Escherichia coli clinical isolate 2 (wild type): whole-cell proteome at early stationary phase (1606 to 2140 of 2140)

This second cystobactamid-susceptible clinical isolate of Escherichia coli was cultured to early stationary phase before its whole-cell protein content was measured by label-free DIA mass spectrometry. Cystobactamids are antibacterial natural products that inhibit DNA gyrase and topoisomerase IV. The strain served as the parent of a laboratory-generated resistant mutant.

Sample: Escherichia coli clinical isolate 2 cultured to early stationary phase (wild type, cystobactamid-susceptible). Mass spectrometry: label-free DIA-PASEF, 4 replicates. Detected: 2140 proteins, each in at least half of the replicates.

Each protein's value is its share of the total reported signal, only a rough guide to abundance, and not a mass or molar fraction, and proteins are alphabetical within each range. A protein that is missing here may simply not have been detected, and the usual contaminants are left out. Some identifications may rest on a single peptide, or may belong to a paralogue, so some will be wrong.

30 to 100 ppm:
• abgR, HTH-type transcriptional regulator AbgR
• allB, Allantoinase
• amiB, N-acetylmuramoyl-L-alanine amidase AmiB
• argE, Acetylornithine deacetylase
• arnC, Undecaprenyl-phosphate 4-deoxy-4-formamido-L-arabinose transferase
• bcsC, Cellulose synthase operon protein C
• bcsE, Cyclic di-GMP binding protein BcsE
• carA, Carbamoyl phosphate synthase small chain
• cpxA, Sensor histidine kinase CpxA
• cpxP, Periplasmic protein CpxP
• cusR, Transcriptional regulatory protein CusR
• dadX, Alanine racemase, catabolic
• dcm, DNA-cytosine methyltransferase
• degS, Serine endoprotease DegS
• diaA, DnaA initiator-associating protein DiaA
• fadH, 2,4-dienoyl-CoA reductase [(2E)-enoyl-CoA-producing]
• fepA, Ferrienterobactin receptor
• folM, Dihydromonapterin reductase
• gntK, Thermoresistant gluconokinase
• hisF, Imidazole glycerol phosphate synthase subunit HisF
• hmp, Flavohemoprotein
• hofQ, DNA utilization protein HofQ
• hybO, Hydrogenase-2 small chain
• insG, Transposase InsG for insertion sequence element IS4
• intD, Prophage integrase IntD
• ispH, 4-hydroxy-3-methylbut-2-enyl diphosphate reductase
• kdgK, 2-dehydro-3-deoxygluconokinase
• lgoR, Probable HTH-type transcriptional regulator LgoR
• mepA, Penicillin-insensitive murein endopeptidase
• murF, UDP-N-acetylmuramoyl-tripeptide--D-alanyl-D-alanine ligase
• napB, Periplasmic nitrate reductase, electron transfer subunit
• narQ, Nitrate/nitrite sensor protein NarQ
• nikD, Nickel import ATP-binding protein NikD
• pepB, Peptidase B
• phoA, Alkaline phosphatase
• pldB, Lysophospholipase L2
• plsX, Phosphate acyltransferase
• pqqU, Pyrroloquinoline quinone transporter
• proV, Glycine betaine/proline betaine transport system ATP-binding protein ProV
• pxpA, 5-oxoprolinase subunit A
• rapZ, RNase adapter protein RapZ
• rbbA, Ribosome-associated ATPase
• rdgB, dITP/XTP pyrophosphatase
• rimO, Ribosomal protein uS12 methylthiotransferase RimO
• rlmC, 23S rRNA (uracil(747)-C(5))-methyltransferase RlmC
• rlmE, Ribosomal RNA large subunit methyltransferase E
• rseA, Anti-sigma-E factor RseA
• slyD, FKBP-type peptidyl-prolyl cis-trans isomerase SlyD
• sodA, Superoxide dismutase [Mn]
• speG, Spermidine N(1)-acetyltransferase
• tsaC, Threonylcarbamoyl-AMP synthase
• tsaE, tRNA threonylcarbamoyladenosine biosynthesis protein TsaE
• tyrB, Aromatic-amino-acid aminotransferase
• ubiB, Probable protein kinase UbiB
• ubiG, Ubiquinone biosynthesis O-methyltransferase
• uxaB, Altronate oxidoreductase
• uxuR, Uxu operon transcriptional regulator
• xseB, Exodeoxyribonuclease 7 small subunit
• xylA, Xylose isomerase
• ybiW, Probable dehydratase YbiW
• ycaO, Ribosomal protein S12 methylthiotransferase accessory factor YcaO
• yccF, Inner membrane protein YccF
• ycgM, Oxaloacetate tautomerase YcgM
• ychJ, UPF0225 protein YchJ
• ycjV, Putative uncharacterized ABC transporter ATP-binding protein YcjV
• ydcI, Uncharacterized HTH-type transcriptional regulator YdcI
• ydhT, Uncharacterized protein YdhT
• yebV, Uncharacterized protein YebV
• yedP, Mannosyl-3-phosphoglycerate phosphatase
• yehZ, Glycine betaine-binding protein YehZ
• yeiQ, Uncharacterized oxidoreductase YeiQ
• yfhM, Alpha-2-macroglobulin
• yfiH, Purine nucleoside phosphorylase YfiH
• yfjD, UPF0053 inner membrane protein YfjD
• ygeY, Uncharacterized protein YgeY
• ygfB, UPF0149 protein YgfB
• yghJ, Putative lipoprotein AcfD homolog
• ygiS, Probable deoxycholate-binding periplasmic protein YgiS
• yigA, Uncharacterized protein YigA
• yihD, Protein YihD
• yihM, Uncharacterized protein YihM
• yjdC, HTH-type transcriptional regulator YjdC
• yjiN, Uncharacterized protein YjiN
• ykfG, UPF0758 protein YkfG
• yoaC, Uncharacterized protein YoaC
• yqgF, Putative pre-16S rRNA nuclease
• yqhC, HTH-type transcriptional regulator YqhC

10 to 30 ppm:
• aas, Bifunctional protein Aas
• aes, Acetyl esterase
• agaV, N-acetylgalactosamine-specific phosphotransferase enzyme IIB component 2
• aldA, Lactaldehyde dehydrogenase
• alsB, D-allose-binding periplasmic protein
• amiD, N-acetylmuramoyl-L-alanine amidase AmiD
• argD, Acetylornithine/succinyldiaminopimelate aminotransferase
• argI, Ornithine carbamoyltransferase subunit I
• ariR, Probable two-component-system connector protein AriR
• aroC, Chorismate synthase
• astA, Arginine N-succinyltransferase
• astD, N-succinylglutamate 5-semialdehyde dehydrogenase
• atl, DNA base-flipping protein
• atoC, Regulatory protein AtoC
• baeS, Signal transduction histidine-protein kinase BaeS
• bcsQ, Putative cellulose biosynthesis protein BcsQ
• betI, HTH-type transcriptional regulator BetI
• bioD1, ATP-dependent dethiobiotin synthetase BioD 1
• bioH, Pimeloyl-[acyl-carrier protein] methyl ester esterase
• btsR, Transcriptional regulatory protein BtsR
• btuD, Vitamin B12 import ATP-binding protein BtuD
• cedA, Cell division activator CedA
• cmoB, tRNA U34 carboxymethyltransferase
• coaE, Dephospho-CoA kinase
• cobC, Adenosylcobalamin/alpha-ribazole phosphatase
• csiE, Stationary phase-inducible protein CsiE
• cspC, Cold shock-like protein CspC
• cspE, Cold shock-like protein CspE
• cspG/cspI/cspB, Cold shock-like protein CspG
• cueR, HTH-type transcriptional regulator CueR
• cusS, Sensor histidine kinase CusS
• cvrA, K(+)/H(+) antiporter NhaP2
• cycA, D-serine/D-alanine/glycine transporter
• cydC, Glutathione/L-cysteine transport system ATP-binding/permease protein CydC
• cydD, Glutathione/L-cysteine transport system ATP-binding/permease protein CydD
• cynR, HTH-type transcriptional regulator CynR
• cysM, Cysteine synthase B
• dcd, dCTP deaminase
• dedD, Cell division protein DedD
• dgcF, Probable diguanylate cyclase DgcF
• dgcI, Probable diguanylate cyclase DgcI
• dgcJ, Probable diguanylate cyclase DgcJ
• dgoA, 2-dehydro-3-deoxy-6-phosphogalactonate aldolase
• dnaE, DNA polymerase III subunit alpha
• dtpB, Dipeptide and tripeptide permease B
• ebgR, HTH-type transcriptional regulator EbgR
• efeO, Iron uptake system component EfeO
• entA, 2,3-dihydro-2,3-dihydroxybenzoate dehydrogenase
• entE, Enterobactin synthase component E
• evgS, Sensor protein EvgS
• exoX, Exodeoxyribonuclease 10
• fabY, Probable acyltransferase FabY
• fdhF, Formate dehydrogenase H
• fdnI, Formate dehydrogenase, nitrate-inducible, cytochrome b556(Fdn) subunit
• feoB, Fe(2+) transporter FeoB
• fetB, Probable iron export permease protein FetB
• fieF, Cation-efflux pump FieF
• fimC, Chaperone protein FimC
• flk, Flagellar regulator flk
• flu, Antigen 43
• fre, NAD(P)H-flavin reductase
• frmR, Transcriptional repressor FrmR
• frwD, PTS system fructose-like EIIB component 3
• fsaB, Fructose-6-phosphate aldolase 2
• fucP, L-fucose-proton symporter
• fumC, Fumarate hydratase class II
• gatD, Galactitol 1-phosphate 5-dehydrogenase
• gcvA, Glycine cleavage system transcriptional activator
• gcvR, Glycine cleavage system transcriptional repressor
• ggt, Glutathione hydrolase proenzyme
• glgS, Surface composition regulator
• glnL, Sensory histidine kinase/phosphatase NtrB
• gloB, Hydroxyacylglutathione hydrolase GloB
• glpF, Glycerol uptake facilitator protein
• glsA2, Glutaminase 2
• gltD, Glutamate synthase [NADPH] small chain
• gppA, Guanosine-5'-triphosphate,3'-diphosphate pyrophosphatase
• gpsA, Glycerol-3-phosphate dehydrogenase [NAD(P)+]
• hisA, 1-(5-phosphoribosyl)-5-[(5-phosphoribosylamino)methylideneamino] imidazole-4-carboxamide isomerase
• hisB, Histidine biosynthesis bifunctional protein HisB
• hisH, Imidazole glycerol phosphate synthase subunit HisH
• hisI, Histidine biosynthesis bifunctional protein HisIE
• hlyE, Hemolysin E, chromosomal
• hyi, Hydroxypyruvate isomerase
• ibpB, Small heat shock protein IbpB
• idi, Isopentenyl-diphosphate Delta-isomerase
• iraP, Anti-adapter protein IraP
• iscR, HTH-type transcriptional regulator IscR
• kbaZ, D-tagatose-1,6-bisphosphate aldolase subunit KbaZ
• kdpB, Potassium-transporting ATPase ATP-binding subunit
• kdsC, 3-deoxy-D-manno-octulosonate 8-phosphate phosphatase KdsC
• kefB, Glutathione-regulated potassium-efflux system protein KefB
• leuA, 2-isopropylmalate synthase
• leuC, 3-isopropylmalate dehydratase large subunit
• leuD, 3-isopropylmalate dehydratase small subunit
• lnt, Apolipoprotein N-acyltransferase
• lolA, Outer-membrane lipoprotein carrier protein
• lomR, Putative protein LomR
• lptF, Lipopolysaccharide export system permease protein LptF
• lpxB, Lipid-A-disaccharide synthase
• lsrB, Autoinducer 2-binding protein LsrB
• lysC, Lysine-sensitive aspartokinase 3
• macA, Macrolide export protein MacA
• macB, Macrolide export ATP-binding/permease protein MacB
• malI, Maltose regulon regulatory protein MalI
• malS, Periplasmic alpha-amylase
• malY, Protein MalY
• mdlB, Multidrug resistance-like ATP-binding protein MdlB
• melR, Melibiose operon regulatory protein
• menI, 1,4-dihydroxy-2-naphthoyl-CoA hydrolase
• metI, D-methionine transport system permease protein MetI
• mlaA, Intermembrane phospholipid transport system lipoprotein MlaA
• mlc, DNA-binding transcriptional repressor Mlc
• mlrA, HTH-type transcriptional regulator MlrA
• mnmC, tRNA 5-methylaminomethyl-2-thiouridine biosynthesis bifunctional protein MnmC
• moaA, GTP 3',8-cyclase
• modA, Molybdate-binding protein ModA
• modC, Molybdenum import ATP-binding protein ModC
• mpaA, Murein peptide amidase A
• mraZ, Transcriptional regulator MraZ
• mrr, Type IV methyl-directed restriction enzyme EcoKMrr
• mscM, Miniconductance mechanosensitive channel MscM
• msrC, Free methionine-R-sulfoxide reductase
• murB, UDP-N-acetylenolpyruvoylglucosamine reductase
• murQ, N-acetylmuramic acid 6-phosphate etherase
• murR, HTH-type transcriptional regulator MurR
• mutM, Formamidopyrimidine-DNA glycosylase
• nadR, Trifunctional NAD biosynthesis/regulator protein NadR
• nfrA, Bacteriophage adsorption protein A
• nhaB, Na(+)/H(+) antiporter NhaB
• nlpI, Lipoprotein NlpI
• nrdG, Anaerobic ribonucleoside-triphosphate reductase-activating protein
• nrfC, Protein NrfC
• nudE, ADP compounds hydrolase NudE
• nudF, ADP-ribose pyrophosphatase
• nuoK, NADH-quinone oxidoreductase subunit K
• ompW, Outer membrane protein W
• pabC, Aminodeoxychorismate lyase
• pal, Peptidoglycan-associated lipoprotein
• pdeB, Probable cyclic di-GMP phosphodiesterase PdeB
• pdeR, Cyclic di-GMP phosphodiesterase PdeR
• pdxY, Pyridoxal kinase PdxY
• pheP, Phenylalanine-specific permease
• pldA, Phospholipase A1
• plsC, 1-acyl-sn-glycerol-3-phosphate acyltransferase
• plsY, Probable glycerol-3-phosphate acyltransferase
• pncB, Nicotinate phosphoribosyltransferase
• ppiA, Peptidyl-prolyl cis-trans isomerase A
• ppiC, Peptidyl-prolyl cis-trans isomerase C
• priB, Replication restart protein PriB
• priC, Replication restart protein PriC
• prkB, Probable phosphoribulokinase
• prlF, Antitoxin PrlF
• prmC, Release factor glutamine methyltransferase
• ptsA, Multiphosphoryl transfer protein 2
• ptsO, Phosphocarrier protein NPr
• purE, N5-carboxyaminoimidazole ribonucleotide mutase
• purM, Phosphoribosylformylglycinamidine cyclo-ligase
• purN, Phosphoribosylglycinamide formyltransferase
• qmcA, Protein QmcA
• qorB, Quinone oxidoreductase 2
• qseB, Transcriptional regulatory protein QseB
• queC, 7-cyano-7-deazaguanine synthase
• radD, Putative DNA repair helicase RadD
• rbfA, 30S ribosome-binding factor
• rbsD, D-ribose pyranase
• rbsK, Ribokinase
• rcsC, Sensor histidine kinase RcsC
• recB, RecBCD enzyme subunit RecB
• recF, DNA replication and repair protein RecF
• recR, Recombination protein RecR
• rfaH, Transcription antitermination protein RfaH
• rhlB, ATP-dependent RNA helicase RhlB
• rimI, [Ribosomal protein bS18]-alanine N-acetyltransferase
• rimK, Ribosomal protein bS6--L-glutamate ligase
• rlmA, 23S rRNA (guanine(745)-N(1))-methyltransferase
• rlmN, Dual-specificity RNA methyltransferase RlmN
• rmuC, DNA recombination protein RmuC
• rof, Protein rof
• rpiR, HTH-type transcriptional regulator RpiR
• rseP, Regulator of sigma-E protease RseP
• rstA, Transcriptional regulatory protein RstA
• ruvA, Holliday junction branch migration complex subunit RuvA
• ruvC, Crossover junction endodeoxyribonuclease RuvC
• sapB, Putrescine export system permease protein SapB
• sapD, Putrescine export system ATP-binding protein SapD
• sbcC, Nuclease SbcCD subunit C
• sbmA, Peptide antibiotic transporter SbmA
• sbmC, DNA gyrase inhibitor
• selU, tRNA 2-selenouridine synthase
• serC, Phosphoserine aminotransferase
• sfsA, Sugar fermentation stimulation protein A
• sodC, Superoxide dismutase [Cu-Zn]
• solA, N-methyl-L-tryptophan oxidase
• sppA, Protease 4
• srkA, Stress response kinase A
• ssnA, Putative aminohydrolase SsnA
• tadA, tRNA-specific adenosine deaminase
• tatA, Sec-independent protein translocase protein TatA
• tauD, Alpha-ketoglutarate-dependent taurine dioxygenase
• tcdA, tRNA threonylcarbamoyladenosine dehydratase
• tdcD, Propionate kinase
• tdcF, Putative reactive intermediate deaminase TdcF
• thiB, Thiamine-binding periplasmic protein
• thiG, Thiazole synthase
• tilS, tRNA(Ile)-lysidine synthase
• tmcA, tRNA(Met) cytidine acetyltransferase TmcA
• tmk, Thymidylate kinase
• tolA, Tol-Pal system protein TolA
• treF, Cytoplasmic trehalase
• trmD, tRNA (guanine-N(1)-)-methyltransferase
• trpA, Tryptophan synthase alpha chain
• trpC, Tryptophan biosynthesis protein TrpCF
• tusB, Protein TusB
• ubiH, 2-octaprenyl-6-methoxyphenol hydroxylase
• ubiV, Ubiquinone biosynthesis protein UbiV
• ung, Uracil-DNA glycosylase
• uxaA, Altronate dehydratase
• wecD, dTDP-fucosamine acetyltransferase
• xdhA, Putative xanthine dehydrogenase molybdenum-binding subunit XdhA
• xerD, Tyrosine recombinase XerD
• xylR, Xylose operon regulatory protein
• yadE, Uncharacterized protein YadE
• yafS, Uncharacterized protein YafS
• yagF, D-xylonate dehydratase YagF
• yahO, Uncharacterized protein YahO
• yaiI, UPF0178 protein YaiI
• yaiW, Uncharacterized protein YaiW
• ybbA, Uncharacterized ABC transporter ATP-binding protein YbbA
• ybcH, Uncharacterized protein YbcH
• ybdK, Putative glutamate--cysteine ligase 2
• ybeM, Putative protein YbeM
• ybeY, Endoribonuclease YbeY
• ybhK, Putative gluconeogenesis factor
• ybhP, Uncharacterized protein YbhP
• ybiO, Moderate conductance mechanosensitive channel YbiO
• ybjD, Uncharacterized protein YbjD
• ybjI, 5-amino-6-(5-phospho-D-ribitylamino)uracil phosphatase YbjI
• ybjT, Putative NAD(P)-binding protein YbjT
• yccA, Modulator of FtsH protease YccA
• yccS, Inner membrane protein YccS
• yceB, Uncharacterized lipoprotein YceB
• yceD, Large ribosomal RNA subunit accumulation protein YceD
• yceF, 7-methyl-GTP pyrophosphatase
• ycfL, Uncharacterized protein YcfL
• yciK, Uncharacterized oxidoreductase YciK
• ydcJ, 2-oxoadipate dioxygenase/decarboxylase
• ydcK, Uncharacterized acetyltransferase YdcK
• yddE, Uncharacterized isomerase YddE
• ydeI, Uncharacterized protein YdeI
• ydhL, Uncharacterized protein YdhL
• ydhQ, Protein YdhQ
• ydhX, Uncharacterized ferredoxin-like protein YdhX
• yeaR, Uncharacterized protein YeaR
• yefM, Antitoxin YefM
• yegD, Uncharacterized chaperone protein YegD
• yegR, Uncharacterized protein YegR
• yegS, Lipid kinase YegS
• yehX, Glycine betaine uptake system ATP-binding protein YehX
• yejB, Inner membrane ABC transporter permease protein YejB
• yejF, Uncharacterized ABC transporter ATP-binding protein YejF
• yejK, Nucleoid-associated protein YejK
• yejM, Inner membrane protein YejM
• yfcE, Phosphodiesterase YfcE
• yfcF, Glutathione S-transferase YfcF
• yfcZ, UPF0381 protein YfcZ
• yffB, Protein YffB
• yfgD, Uncharacterized protein YfgD
• yfgG, Protein YfgG
• yfhG, Uncharacterized protein YfhG
• yfiC, tRNA1(Val) (adenine(37)-N6)-methyltransferase
• ygaV, HTH-type transcriptional regulator YgaV
• ygeA, Broad specificity amino-acid racemase YgeA
• yggT, Uncharacterized protein YggT
• yggU, UPF0235 protein YggU
• yggX, Probable Fe(2+)-trafficking protein
• ygjQ, Uncharacterized protein YgjQ
• yhaV, Ribonuclease toxin YhaV
• yhbO, Protein/nucleic acid deglycase 2
• yhbP, UPF0306 protein YhbP
• yhdP, Intermembrane phospholipid transporter YhdP
• yheO, Uncharacterized protein YheO
• yhjV, Inner membrane transport protein YhjV
• yiaF, Uncharacterized protein YiaF
• yiaJ, DNA-binding transcriptional repressor YiaJ
• yibF, Uncharacterized GST-like protein YibF
• yibN, Uncharacterized protein YibN
• yibQ, Uncharacterized protein YibQ
• yibT, Uncharacterized protein YibT
• yicN, Uncharacterized protein YicN
• yidE, Putative transport protein YidE
• yidR, Uncharacterized protein YidR
• yieE, Uncharacterized protein YieE
• yigZ, IMPACT family member YigZ
• yihY, UPF0761 membrane protein YihY
• yijO, Uncharacterized HTH-type transcriptional regulator YijO
• yjdN, Protein YjdN
• yjgH, RutC family protein YjgH
• yjhQ, Uncharacterized N-acetyltransferase YjhQ
• yjiL, Uncharacterized protein YjiL
• yjjP, Probable succinate transporter subunit YjjP
• yjjU, Uncharacterized protein YjjU
• ykgO, Large ribosomal subunit protein bL36B
• yncE, Uncharacterized protein YncE
• ynfB, UPF0482 protein YnfB
• yniB, Uncharacterized protein YniB
• yobA, Protein YobA
• yobH, Uncharacterized protein YobH
• yoeB, Toxin YoeB
• yohF, Uncharacterized oxidoreductase YohF
• yohK, Inner membrane protein YohK
• ypdA, Sensor histidine kinase YpdA
• ypdB, Transcriptional regulatory protein YpdB
• yqaB, Fructose-1-phosphate phosphatase YqaB
• yqeF, Probable acetyl-CoA acetyltransferase
• yqjG, Glutathionyl-hydroquinone reductase YqjG
• ytfP, Gamma-glutamylcyclotransferase family protein YtfP
• ytfR, Galactofuranose transporter ATP-binding protein YtfR
• zapB, Cell division protein ZapB
• zapD, Cell division protein ZapD
• zapE, Cell division protein ZapE
• znuA, High-affinity zinc uptake system protein ZnuA
• zraR, Transcriptional regulatory protein ZraR
• zur, Zinc uptake regulation protein

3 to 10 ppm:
• acrD, Probable aminoglycoside efflux pump
• allR, HTH-type transcriptional repressor AllR
• araA, L-arabinose isomerase
• artJ, ABC transporter arginine-binding protein 1
• atpB, ATP synthase subunit a
• basS, Sensor protein BasS
• btsS, Sensor histidine kinase BtsS
• ccmF, Cytochrome c-type biogenesis protein CcmF
• chaA, Sodium-potassium/proton antiporter ChaA
• chaC, Glutathione-specific gamma-glutamylcyclotransferase
• cho, Excinuclease cho
• citE, Citrate lyase subunit beta
• cpoB, Cell division coordinator CpoB
• creB, Transcriptional regulatory protein CreB
• csrD, RNase E specificity factor CsrD
• dcuR, Transcriptional regulatory protein DcuR
• dgcE, Probable diguanylate cyclase DgcE
• dmlA, D-malate dehydrogenase [decarboxylating]
• dmsD, Tat proofreading chaperone DmsD
• dnaT, Replication restart protein DnaT
• dsbA, Thiol:disulfide interchange protein DsbA
• dsbD, Thiol:disulfide interchange protein DsbD
• eutB, Ethanolamine ammonia-lyase large subunit
• evgA, DNA-binding transcriptional activator EvgA
• fadD, Long-chain-fatty-acid--CoA ligase
• fkpB, FKBP-type 16 kDa peptidyl-prolyl cis-trans isomerase
• fliM, Flagellar motor switch protein FliM
• ftnB, Bacterial non-heme ferritin-like protein
• fucR, L-fucose operon activator
• gstA, Glutathione S-transferase GstA
• hflD, High frequency lysogenization protein HflD
• hisD, Histidinol dehydrogenase
• hisP, Histidine/lysine/arginine/ornithine transport ATP-binding protein HisP
• hprR, Transcriptional regulatory protein HprR
• hyaD, Hydrogenase 1 maturation protease
• hybD, Hydrogenase 2 maturation protease
• hypF, Carbamoyltransferase HypF
• ibaG, Acid stress protein IbaG
• ispD, 2-C-methyl-D-erythritol 4-phosphate cytidylyltransferase
• kdpD, Sensor protein KdpD
• livF, High-affinity branched-chain amino acid transport ATP-binding protein LivF
• livK, Leucine-specific-binding protein
• lpxK, Tetraacyldisaccharide 4'-kinase
• lsrA, Autoinducer 2 import ATP-binding protein LsrA
• maa, Maltose O-acetyltransferase
• mdtC, Multidrug resistance protein MdtC
• mhpF, Acetaldehyde dehydrogenase
• mmuP, Probable S-methylmethionine permease
• moaE, Molybdopterin synthase catalytic subunit
• narJ, Nitrate reductase molybdenum cofactor assembly chaperone NarJ
• nlpC, Probable endopeptidase NlpC
• nrdE, Ribonucleoside-diphosphate reductase 2 subunit alpha
• nudB, Dihydroneopterin triphosphate diphosphatase
• nudK, GDP-mannose pyrophosphatase
• ompT, Protease 7
• paaB, 1,2-phenylacetyl-CoA epoxidase, subunit B
• panZ, PanD regulatory factor
• phoQ, Sensor protein PhoQ
• polB, DNA polymerase II
• proW, Glycine betaine/proline betaine transport system permease protein ProW
• proX, Glycine betaine/proline betaine-binding periplasmic protein
• proY, Proline-specific permease ProY
• queG, Epoxyqueuosine reductase
• rclC, Inner membrane protein RclC
• recC, RecBCD enzyme subunit RecC
• recO, DNA repair protein RecO
• rhsA/rhsB, Protein RhsA
• rimL, Ribosomal-protein-serine acetyltransferase
• rlmH, Ribosomal RNA large subunit methyltransferase H
• rnd, Ribonuclease D
• rpoE, ECF RNA polymerase sigma-E factor
• rsmJ, Ribosomal RNA small subunit methyltransferase J
• rssA, NTE family protein RssA
• serB, Phosphoserine phosphatase
• speC, Constitutive ornithine decarboxylase
• tabA, Toxin-antitoxin biofilm protein TabA
• tonB, Protein TonB
• trpE, Anthranilate synthase component 1
• trxC, Thioredoxin 2
• ttcA, tRNA-cytidine(32) 2-sulfurtransferase
• ugd, UDP-glucose 6-dehydrogenase
• wecE, dTDP-4-amino-4,6-dideoxygalactose transaminase
• yafN, Antitoxin YafN
• ybhA, Pyridoxal phosphate phosphatase YbhA
• ybiX, PKHD-type hydroxylase YbiX
• ybjX, Uncharacterized protein YbjX
• ycaL, Metalloprotease YcaL
• yddM, Uncharacterized HTH-type transcriptional regulator YddM
• yecD, Isochorismatase family protein YecD
• yecM, Protein YecM
• yedJ, Uncharacterized protein YedJ
• yegH, UPF0053 protein YegH
• yehF, Protein YehF
• yfeH, Putative symporter YfeH
• yfeY, Uncharacterized protein YfeY
• yibH, Inner membrane protein YibH
• yihV, Sulfofructose kinase
• yihX, Alpha-D-glucose 1-phosphate phosphatase YihX
• yjiE, HTH-type transcriptional regulator YjiE
• yjjX, Inosine/xanthosine triphosphatase
• ymdF, Uncharacterized protein YmdF
• ynfF, Probable dimethyl sulfoxide reductase chain YnfF
• yodD, Uncharacterized protein YodD
• yphC, Uncharacterized zinc-type alcohol dehydrogenase-like protein YphC
• yqjC, Protein YqjC
• yrfF, Putative membrane protein IgaA homolog
• ysgA, Putative carboxymethylenebutenolidase
• zinT, Metal-binding protein ZinT
• znuC, Zinc import ATP-binding protein ZnuC

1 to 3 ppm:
• adeQ, Adenine permease AdeQ
• argT, Lysine/arginine/ornithine-binding periplasmic protein
• bcsG, Cellulose biosynthesis protein BcsG
• fimD, Outer membrane usher protein FimD
• mlaE, Intermembrane phospholipid transport system permease protein MlaE
• mrdA, Peptidoglycan D,D-transpeptidase MrdA
• nudL, Uncharacterized Nudix hydrolase NudL
• nuoE, NADH-quinone oxidoreductase subunit E
• oppC, Oligopeptide transport system permease protein OppC
• phnP, Phosphoribosyl 1,2-cyclic phosphate phosphodiesterase
• prpR, Propionate catabolism operon regulatory protein
• rnt, Ribonuclease T
• ubiJ, Ubiquinone biosynthesis accessory factor UbiJ
• yjcO, Sel1-repeat-containing protein YjcO

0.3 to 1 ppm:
• mtlR, Mannitol operon repressor